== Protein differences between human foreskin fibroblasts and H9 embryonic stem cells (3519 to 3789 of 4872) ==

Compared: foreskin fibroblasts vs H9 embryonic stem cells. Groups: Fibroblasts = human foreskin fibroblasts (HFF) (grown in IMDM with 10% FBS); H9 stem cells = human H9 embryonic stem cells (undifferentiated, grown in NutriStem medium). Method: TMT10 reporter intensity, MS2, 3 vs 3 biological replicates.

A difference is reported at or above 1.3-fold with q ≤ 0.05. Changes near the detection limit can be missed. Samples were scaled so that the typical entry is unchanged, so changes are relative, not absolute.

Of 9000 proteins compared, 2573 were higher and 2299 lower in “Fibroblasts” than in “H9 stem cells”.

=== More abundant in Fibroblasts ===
- TGFBRAP1, Transforming growth factor-beta receptor-associated protein 1  1.6x, 3/3 agree
- CFL1, Cofilin-1  1.6x, 3/3 agree
- PPP1R37, Protein phosphatase 1 regulatory subunit 37  1.6x, 3/3 agree
- AP3S2, AP-3 complex subunit sigma-2  1.6x, 3/3 agree
- NECAP2, Adaptin ear-binding coat-associated protein 2  1.6x, 3/3 agree
- COPA, Coatomer subunit alpha  1.6x, 3/3 agree
- ADCK5, Uncharacterized aarF domain-containing protein kinase 5  1.6x, 3/3 agree
- PAXX, Protein PAXX  1.6x, 3/3 agree
- DCTN4, Dynactin subunit 4  1.6x, 3/3 agree
- ALG2, Alpha-1,3/1,6-mannosyltransferase ALG2  1.6x, 3/3 agree
- AFF1, AF4/FMR2 family member 1  1.6x, 3/3 agree
- TBC1D10A, TBC1 domain family member 10A  1.6x, 3/3 agree
- HIP1R, Huntingtin-interacting protein 1-related protein  1.5x, 3/3 agree
- POC5, Centrosomal protein POC5  1.5x, 3/3 agree
- STBD1, Starch-binding domain-containing protein 1  1.5x, 3/3 agree
- SSR3, Translocon-associated protein subunit gamma  1.5x, 3/3 agree
- CLTCL1, Clathrin heavy chain 2  1.5x, 3/3 agree
- ERC1, ELKS/Rab6-interacting/CAST family member 1  1.5x, 3/3 agree
- ARL2BP, ADP-ribosylation factor-like protein 2-binding protein  1.5x, 3/3 agree
- CD46, Membrane cofactor protein  1.5x, 3/3 agree
- HINT3, Adenosine 5'-monophosphoramidase HINT3  1.5x, 3/3 agree
- SLC15A4, Solute carrier family 15 member 4  1.5x, 3/3 agree
- GALNS, N-acetylgalactosamine-6-sulfatase  1.5x, 3/3 agree
- PAK2, Serine/threonine-protein kinase PAK 2  1.5x, 3/3 agree
- TNFAIP2, Tumor necrosis factor alpha-induced protein 2  1.5x, 3/3 agree
- CAPZB, F-actin-capping protein subunit beta  1.5x, 3/3 agree
- EEF2K, Eukaryotic elongation factor 2 kinase  1.5x, 3/3 agree
- CLTC, Clathrin heavy chain 1  1.5x, 3/3 agree
- TSPAN9, Tetraspanin-9  1.5x, 3/3 agree
- BPNT1, 3'(2'),5'-bisphosphate nucleotidase 1  1.5x, 3/3 agree
- COPB2, Coatomer subunit beta'  1.5x, 3/3 agree
- ZFHX4, Zinc finger homeobox protein 4  1.5x, 3/3 agree
- PGM2, Phosphopentomutase  1.5x, 3/3 agree
- CHPF2, Chondroitin sulfate glucuronyltransferase  1.5x, 3/3 agree
- EPN2, Epsin-2  1.5x, 3/3 agree
- PYGL, Glycogen phosphorylase, liver form  1.5x, 3/3 agree
- TMEM168, Transmembrane protein 168  1.5x, 3/3 agree
- ZBTB7B, Zinc finger and BTB domain-containing protein 7B  1.5x, 3/3 agree
- AP3M2, AP-3 complex subunit mu-2  1.5x, 3/3 agree
- KIF16B, Kinesin-like protein KIF16B  1.5x, 3/3 agree
- SIPA1L1, Signal-induced proliferation-associated 1-like protein 1  1.5x, 3/3 agree
- PRXL2B, Prostamide/prostaglandin F synthase  1.5x, 3/3 agree
- STK39, STE20/SPS1-related proline-alanine-rich protein kinase  1.5x, 3/3 agree
- JUND, Transcription factor JunD  1.5x, 3/3 agree
- SLC38A10, Solute carrier family 38 member 10  1.5x, 3/3 agree
- FMNL3, Formin-like protein 3  1.5x, 3/3 agree
- FUT8, Alpha-(1,6)-fucosyltransferase  1.5x, 3/3 agree
- GOLM2, Protein GOLM2  1.5x, 3/3 agree
- MON2, Protein MON2 homolog  1.5x, 3/3 agree
- PSMG4, Proteasome assembly chaperone 4  1.5x, 3/3 agree
- SHROOM3, Protein Shroom3  1.5x, 3/3 agree
- TRIP4, Activating signal cointegrator 1  1.5x, 3/3 agree
- MAP2K4, Dual specificity mitogen-activated protein kinase kinase 4  1.5x, 3/3 agree
- TMEM65, Transmembrane protein 65  1.5x, 3/3 agree
- SHB, SH2 domain-containing adapter protein B  1.5x, 3/3 agree
- CYP1B1, Cytochrome P450 1B1  1.5x, 3/3 agree
- PKN2, Serine/threonine-protein kinase N2  1.5x, 3/3 agree
- AP3S1, AP-3 complex subunit sigma-1  1.5x, 3/3 agree
- MSRB2, Methionine-R-sulfoxide reductase B2, mitochondrial  1.5x, 3/3 agree
- ATG3, Ubiquitin-like-conjugating enzyme ATG3  1.5x, 3/3 agree
- EML1, Echinoderm microtubule-associated protein-like 1  1.5x, 3/3 agree
- ATP6V1B1, V-type proton ATPase subunit B, kidney isoform  1.5x, 3/3 agree
- DMWD, Dystrophia myotonica WD repeat-containing protein  1.5x, 3/3 agree
- EDEM2, ER degradation-enhancing alpha-mannosidase-like protein 2  1.5x, 3/3 agree
- STK24, Serine/threonine-protein kinase 24  1.5x, 3/3 agree
- CYLD, Ubiquitin carboxyl-terminal hydrolase CYLD  1.5x, 3/3 agree
- TTL, Tubulin--tyrosine ligase  1.5x, 3/3 agree
- TFG, Protein TFG  1.5x, 3/3 agree
- SAMD4A, Protein Smaug homolog 1  1.5x, 3/3 agree
- SNX17, Sorting nexin-17  1.5x, 3/3 agree
- ETFB, Electron transfer flavoprotein subunit beta  1.5x, 3/3 agree
- ACTBL2, Beta-actin-like protein 2  1.5x, 3/3 agree
- AEBP1, Adipocyte enhancer-binding protein 1  1.5x, 3/3 agree
- SDF2L1, Stromal cell-derived factor 2-like protein 1  1.5x, 3/3 agree
- DEGS1, Sphingolipid delta(4)-desaturase DES1  1.5x, 3/3 agree
- HECW1, E3 ubiquitin-protein ligase HECW1  1.5x, 3/3 agree
- NUMBL, Numb-like protein  1.5x, 3/3 agree
- TMED3, Transmembrane emp24 domain-containing protein 3  1.5x, 3/3 agree
- SCCPDH, Saccharopine dehydrogenase-like oxidoreductase  1.5x, 3/3 agree
- SBF2, Myotubularin-related protein 13  1.5x, 3/3 agree
- ANXA7, Annexin A7  1.5x, 3/3 agree
- GLB1, Beta-galactosidase  1.5x, 3/3 agree
- UGDH, UDP-glucose 6-dehydrogenase  1.5x, 3/3 agree
- COBLL1, Cordon-bleu protein-like 1  1.5x, 3/3 agree
- ARL1, ADP-ribosylation factor-like protein 1  1.5x, 3/3 agree
- EDEM3, ER degradation-enhancing alpha-mannosidase-like protein 3  1.5x, 3/3 agree
- SNX1, Sorting nexin-1  1.5x, 3/3 agree
- MIDEAS, Mitotic deacetylase-associated SANT domain protein  1.5x, 3/3 agree
- NID1, Nidogen-1  1.5x, 3/3 agree
- LCLAT1, Lysocardiolipin acyltransferase 1  1.5x, 3/3 agree
- ELF1, ETS-related transcription factor Elf-1  1.5x, 3/3 agree
- NHSL1, NHS-like protein 1  1.5x, 3/3 agree
- RARRES2, Retinoic acid receptor responder protein 2  1.5x, 3/3 agree
- DPY19L1, Protein C-mannosyl-transferase DPY19L1  1.5x, 3/3 agree
- CUL4B, Cullin-4B  1.5x, 3/3 agree
- USP42, Ubiquitin carboxyl-terminal hydrolase 42  1.5x, 3/3 agree
- NENF, Neudesin  1.5x, 3/3 agree
- CAMKK1, Calcium/calmodulin-dependent protein kinase kinase 1  1.5x, 3/3 agree
- SNX16, Sorting nexin-16  1.5x, 3/3 agree
- ADI1, Acireductone dioxygenase  1.5x, 3/3 agree
- PI4KB, Phosphatidylinositol 4-kinase beta  1.5x, 3/3 agree
- SEC16A, Protein transport protein Sec16A  1.5x, 3/3 agree
- RNF31, E3 ubiquitin-protein ligase RNF31  1.5x, 3/3 agree
- SECISBP2L, Selenocysteine insertion sequence-binding protein 2-like  1.5x, 3/3 agree
- PDCD2, Programmed cell death protein 2  1.5x, 3/3 agree
- NRG1, Pro-neuregulin-1, membrane-bound isoform  1.5x, 3/3 agree
- TBCK, TBC domain-containing protein kinase-like protein  1.5x, 3/3 agree
- ATP11B, Phospholipid-transporting ATPase IF  1.5x, 3/3 agree
- ILRUN, Protein ILRUN  1.5x, 3/3 agree
- GNAI1, Guanine nucleotide-binding protein G(i) subunit alpha-1  1.5x, 3/3 agree
- SLC35A1, CMP-sialic acid transporter  1.5x, 3/3 agree
- TBC1D9, TBC1 domain family member 9  1.5x, 3/3 agree
- SPART, Spartin  1.5x, 3/3 agree
- NUDCD3, NudC domain-containing protein 3  1.5x, 3/3 agree
- PPP1R12C, Protein phosphatase 1 regulatory subunit 12C  1.5x, 3/3 agree
- PHC2, Polyhomeotic-like protein 2  1.5x, 3/3 agree
- CHMP6, Charged multivesicular body protein 6  1.5x, 3/3 agree
- SUCLG1, Succinate--CoA ligase [ADP/GDP-forming] subunit alpha, mitochondrial  1.5x, 3/3 agree
- EFR3A, Protein EFR3 homolog A  1.5x, 3/3 agree
- MDM1, Nuclear protein MDM1  1.5x, 3/3 agree
- TTC39C, Tetratricopeptide repeat protein 39C  1.5x, 3/3 agree
- CBR1, Carbonyl reductase [NADPH] 1  1.5x, 3/3 agree
- SLC30A1, Proton-coupled zinc antiporter SLC30A1  1.5x, 3/3 agree
- MAPKAPK2, MAP kinase-activated protein kinase 2  1.5x, 3/3 agree
- MKRN2, E3 ubiquitin-protein ligase makorin-2  1.5x, 3/3 agree
- SLC38A2, Sodium-coupled neutral amino acid symporter 2  1.5x, 3/3 agree
- ZKSCAN1, Zinc finger protein with KRAB and SCAN domains 1  1.5x, 3/3 agree
- ETFDH, Electron transfer flavoprotein-ubiquinone oxidoreductase, mitochondrial  1.5x, 3/3 agree
- NT5C2, Cytosolic purine 5'-nucleotidase  1.5x, 3/3 agree
- B4GAT1, Beta-1,4-glucuronyltransferase 1  1.5x, 3/3 agree
- CPNE3, Copine-3  1.5x, 3/3 agree
- TBK1, Serine/threonine-protein kinase TBK1  1.5x, 3/3 agree
- STEAP3, Metalloreductase STEAP3  1.5x, 3/3 agree
- ACTR10, Actin-related protein 10  1.5x, 3/3 agree
- ROR2, Tyrosine-protein kinase transmembrane receptor ROR2  1.5x, 3/3 agree
- RP2, Protein XRP2  1.5x, 3/3 agree

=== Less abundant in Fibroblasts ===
- LAMA1, Laminin subunit alpha-1  1.4x, 3/3 agree
- SNRNP200, U5 small nuclear ribonucleoprotein 200 kDa helicase  1.4x, 3/3 agree
- CHRNA5, Neuronal acetylcholine receptor subunit alpha-5  1.4x, 3/3 agree
- ABCB7, Iron-sulfur clusters transporter ABCB7, mitochondrial  1.4x, 3/3 agree
- CHLSN, Protein cholesin  1.4x, 3/3 agree
- CTSV, Cathepsin L2  1.4x, 3/3 agree
- INAVA, Innate immunity activator protein  1.4x, 3/3 agree
- HNRNPK, Heterogeneous nuclear ribonucleoprotein K  1.4x, 3/3 agree
- TPGS2, Tubulin polyglutamylase complex subunit 2  1.4x, 3/3 agree
- SRBD1, S1 RNA-binding domain-containing protein 1  1.4x, 3/3 agree
- SRRT, Serrate RNA effector molecule homolog  1.4x, 3/3 agree
- MPLKIP, M-phase-specific PLK1-interacting protein  1.4x, 3/3 agree
- MCRS1, Microspherule protein 1  1.4x, 3/3 agree
- DNMT1, DNA (cytosine-5)-methyltransferase 1  1.4x, 3/3 agree
- XRCC3, DNA repair protein XRCC3  1.4x, 3/3 agree
- ECD, Protein ecdysoneless homolog  1.4x, 3/3 agree
- FAM76B, Protein FAM76B  1.4x, 3/3 agree
- TOMM20, Mitochondrial import receptor subunit TOM20 homolog  1.4x, 3/3 agree
- ZNF292, Zinc finger protein 292  1.4x, 3/3 agree
- RALGAPA2, Ral GTPase-activating protein subunit alpha-2  1.4x, 3/3 agree
- FADD, FAS-associated death domain protein  1.4x, 3/3 agree
- RRP15, RRP15-like protein  1.4x, 3/3 agree
- STK35, Serine/threonine-protein kinase 35  1.4x, 3/3 agree
- SF1, Splicing factor 1  1.4x, 3/3 agree
- ZNF687, Zinc finger protein 687  1.4x, 3/3 agree
- RSRC1, Serine/Arginine-related protein 53  1.4x, 3/3 agree
- SDE2, Splicing regulator SDE2  1.4x, 3/3 agree
- AEBP2, Zinc finger protein AEBP2  1.4x, 3/3 agree
- TTC31, Tetratricopeptide repeat protein 31  1.4x, 3/3 agree
- CXXC1, CXXC-type zinc finger protein 1  1.4x, 3/3 agree
- PPIL2, RING-type E3 ubiquitin-protein ligase PPIL2  1.4x, 3/3 agree
- NUP107, Nuclear pore complex protein Nup107  1.4x, 3/3 agree
- ZNF22, Zinc finger protein 22  1.4x, 3/3 agree
- DPH1, 2-(3-amino-3-carboxypropyl)histidine synthase subunit 1  1.4x, 3/3 agree
- DCAF13, DDB1- and CUL4-associated factor 13  1.4x, 3/3 agree
- CAMKMT, Calmodulin-lysine N-methyltransferase  1.4x, 3/3 agree
- HNRNPR, Heterogeneous nuclear ribonucleoprotein R  1.4x, 3/3 agree
- CUEDC2, CUE domain-containing protein 2  1.4x, 3/3 agree
- CPAP, Centrosomal P4.1-associated protein  1.4x, 3/3 agree
- RNGTT, mRNA-capping enzyme  1.4x, 3/3 agree
- TRMT6, tRNA (adenine(58)-N(1))-methyltransferase non-catalytic subunit TRM6  1.4x, 3/3 agree
- GULP1, PTB domain-containing engulfment adapter protein 1  1.4x, 3/3 agree
- LTA4H, Leukotriene A-4 hydrolase  1.4x, 3/3 agree
- NOP58, Nucleolar protein 58  1.4x, 3/3 agree
- VWA1, von Willebrand factor A domain-containing protein 1  1.4x, 3/3 agree
- FIGNL1, Fidgetin-like protein 1  1.4x, 3/3 agree
- AMBRA1, Activating molecule in BECN1-regulated autophagy protein 1  1.4x, 3/3 agree
- CEP85, Centrosomal protein of 85 kDa  1.4x, 3/3 agree
- KIAA0930, Uncharacterized protein KIAA0930  1.4x, 3/3 agree
- ZC3H13, Zinc finger CCCH domain-containing protein 13  1.4x, 3/3 agree
- FBRSL1, Fibrosin-1-like protein  1.4x, 3/3 agree
- TM7SF2, Delta(14)-sterol reductase TM7SF2  1.4x, 3/3 agree
- SLC25A4, ADP/ATP translocase 1  1.4x, 3/3 agree
- FAM76A, Protein FAM76A  1.4x, 3/3 agree
- SPC25, Kinetochore protein Spc25  1.4x, 3/3 agree
- GGT1/GGT3P/GGT2P, Glutathione hydrolase 1 proenzyme  1.4x, 3/3 agree
- PGAP1, GPI inositol-deacylase  1.4x, 3/3 agree
- MYBL2, Myb-related protein B  1.4x, 3/3 agree
- RAMAC/RAMACL, RNA guanine-N7 methyltransferase activating subunit  1.4x, 3/3 agree
- RIPOR2, Rho family-interacting cell polarization regulator 2  1.4x, 3/3 agree
- SLC45A4, Solute carrier family 45 member 4  1.4x, 3/3 agree
- PRODH, Proline dehydrogenase 1, mitochondrial  1.4x, 3/3 agree
- PECR, Peroxisomal trans-2-enoyl-CoA reductase  1.4x, 3/3 agree
- PRDX2, Peroxiredoxin-2  1.4x, 3/3 agree
- RAD1, Cell cycle checkpoint protein RAD1  1.4x, 3/3 agree
- TMEM256, Transmembrane protein 256  1.4x, 3/3 agree
- CCDC6, Coiled-coil domain-containing protein 6  1.4x, 3/3 agree
- PELP1, Proline-, glutamic acid- and leucine-rich protein 1  1.4x, 3/3 agree
- NLGN3, Neuroligin-3  1.4x, 3/3 agree
- PRKDC, DNA-dependent protein kinase catalytic subunit  1.4x, 3/3 agree
- CCNT2, Cyclin-T2  1.4x, 3/3 agree
- PUM1, Pumilio homolog 1  1.4x, 3/3 agree
- ICE2, Little elongation complex subunit 2  1.4x, 3/3 agree
- AKIRIN2, Akirin-2  1.4x, 3/3 agree
- CHTOP, Chromatin target of PRMT1 protein  1.4x, 3/3 agree
- UBR5, E3 ubiquitin-protein ligase UBR5  1.4x, 3/3 agree
- COA3, Cytochrome c oxidase assembly factor 3 homolog, mitochondrial  1.4x, 3/3 agree
- KATNA1, Katanin p60 ATPase-containing subunit A1  1.4x, 3/3 agree
- CCDC180, Coiled-coil domain-containing protein 180  1.4x, 3/3 agree
- SMC2, Structural maintenance of chromosomes protein 2  1.4x, 3/3 agree
- ECH1, Delta(3,5)-Delta(2,4)-dienoyl-CoA isomerase, mitochondrial  1.4x, 3/3 agree
- TCERG1, Transcription elongation regulator 1  1.4x, 3/3 agree
- MBIP, MAP3K12-binding inhibitory protein 1  1.4x, 3/3 agree
- HNRNPH1, Heterogeneous nuclear ribonucleoprotein H  1.4x, 3/3 agree
- SETD1A, Histone-lysine N-methyltransferase SETD1A  1.4x, 3/3 agree
- SELENOW, Selenoprotein W  1.4x, 3/3 agree
- PTCD3, Small ribosomal subunit protein mS39  1.4x, 3/3 agree
- POLB, DNA polymerase beta  1.4x, 3/3 agree
- APRT, Adenine phosphoribosyltransferase  1.4x, 3/3 agree
- TTC12, Tetratricopeptide repeat protein 12  1.4x, 3/3 agree
- THOC1, THO complex subunit 1  1.4x, 3/3 agree
- DMXL1, DmX-like protein 1  1.4x, 3/3 agree
- CYBA, Cytochrome b-245 light chain  1.4x, 3/3 agree
- RTN2, Reticulon-2  1.4x, 3/3 agree
- VRK3, Serine/threonine-protein kinase VRK3  1.4x, 3/3 agree
- RERE, Arginine-glutamic acid dipeptide repeats protein  1.4x, 3/3 agree
- MIX23, Protein MIX23  1.4x, 3/3 agree
- RBM14, RNA-binding protein 14  1.4x, 3/3 agree
- PPP1R10, Serine/threonine-protein phosphatase 1 regulatory subunit 10  1.4x, 3/3 agree
- FBXW11, F-box/WD repeat-containing protein 11  1.4x, 3/3 agree
- CERT1, Ceramide transfer protein  1.4x, 3/3 agree
- CNOT9, CCR4-NOT transcription complex subunit 9  1.4x, 3/3 agree
- MTHFD1, C-1-tetrahydrofolate synthase, cytoplasmic  1.4x, 3/3 agree
- CLPX, ATP-dependent clpX-like chaperone, mitochondrial  1.4x, 3/3 agree
- KBTBD4, Kelch repeat and BTB domain-containing protein 4  1.4x, 3/3 agree
- RTF1, RNA polymerase-associated protein RTF1 homolog  1.4x, 3/3 agree
- MRPS9, Small ribosomal subunit protein uS9m  1.4x, 3/3 agree
- HAUS2, HAUS augmin-like complex subunit 2  1.4x, 3/3 agree
- MPST, 3-mercaptopyruvate sulfurtransferase  1.4x, 3/3 agree
- NET1, Neuroepithelial cell-transforming gene 1 protein  1.4x, 3/3 agree
- IDE, Insulin-degrading enzyme  1.4x, 3/3 agree
- BRD9, Bromodomain-containing protein 9  1.4x, 3/3 agree
- YBX2, Y-box-binding protein 2  1.4x, 3/3 agree
- BLTP3A, Bridge-like lipid transfer protein family member 3A  1.4x, 3/3 agree
- MEPCE, 7SK snRNA methylphosphate capping enzyme  1.4x, 3/3 agree
- SERPINB9, Serpin B9  1.4x, 3/3 agree
- TNPO3, Transportin-3  1.4x, 3/3 agree
- NUFIP2, FMR1-interacting protein NUFIP2  1.4x, 3/3 agree
- TRMT1, tRNA (guanine(26)-N(2))-dimethyltransferase  1.4x, 3/3 agree
- ADAMTS7, A disintegrin and metalloproteinase with thrombospondin motifs 7  1.4x, 3/3 agree
- SF3B3, Splicing factor 3B subunit 3  1.4x, 3/3 agree
- ARHGEF39, Rho guanine nucleotide exchange factor 39  1.4x, 3/3 agree
- ZNF335, Zinc finger protein 335  1.4x, 3/3 agree
- GTF3C3, General transcription factor 3C polypeptide 3  1.4x, 3/3 agree
- PAPOLA, Poly(A) polymerase alpha  1.4x, 3/3 agree
- SPOUT1, 28S rRNA (uridine-N(3))-methyltransferase  1.4x, 3/3 agree
- SLC25A1, Tricarboxylate transport protein, mitochondrial  1.4x, 3/3 agree
- ACSS3, Acyl-CoA synthetase short-chain family member 3, mitochondrial  1.4x, 3/3 agree
- ZNF320, Zinc finger protein 320  1.4x, 3/3 agree
- IFT27, Intraflagellar transport protein 27 homolog  1.4x, 3/3 agree
- SUMO2, Small ubiquitin-related modifier 2  1.4x, 3/3 agree
- DHX36, ATP-dependent DNA/RNA helicase DHX36  1.4x, 3/3 agree
- DHX9, ATP-dependent RNA helicase A  1.4x, 3/3 agree
- EXOSC9, Exosome complex component RRP45  1.4x, 3/3 agree
- TRO, Trophinin  1.4x, 3/3 agree